# HDA6 (Histone deacetylase 6), Arabidopsis thaliana [Q9FML2]

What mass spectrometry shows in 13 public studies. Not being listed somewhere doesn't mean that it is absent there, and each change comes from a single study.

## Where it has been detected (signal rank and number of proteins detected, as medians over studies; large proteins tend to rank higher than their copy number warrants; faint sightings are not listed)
mature pollen  #1100 of 3700 (1 study)
cell suspension culture  #2600 of 4800 (1 study)
root  #3800 of 7300 (2 studies, 3700 to 3800)
seedling  #4000 of 6200 (2 studies, 3900 to 4100)
seed  #4600 of 7800 (1 study)
whole plant  #4600 of 7700 (2 studies, 2700 to 6500)

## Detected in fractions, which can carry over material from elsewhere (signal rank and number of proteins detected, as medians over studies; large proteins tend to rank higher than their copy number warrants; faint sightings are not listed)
cell suspension culture, soluble fraction  #1400 of 6000 (1 study)

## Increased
phosphate vs phosphite, in Arabidopsis thaliana suspension cell cultures: 1.7× (n=4)
nitrogen starvation vs control with nitrogen, in atg8 nine-gene mutant, in Arabidopsis thaliana plants: 1.6× (n=4)

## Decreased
10 mM KNO3 vs 1 mM KNO3, in Col-0 wild type, in roots of 11-day-old Arabidopsis thaliana seedlings: quantified only in Col-0 1 mM (n=4)

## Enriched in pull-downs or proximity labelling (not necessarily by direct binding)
CHR4 pull-down vs YFP alone, in GFP-trap pull-downs from nuclei of Arabidopsis thaliana shoot tissue: quantified only in CHR4 bait (n=3)
AP1 pull-down vs YFP alone, in GFP-trap pull-downs from nuclei of Arabidopsis thaliana shoot tissue: quantified only in AP1 bait (n=3)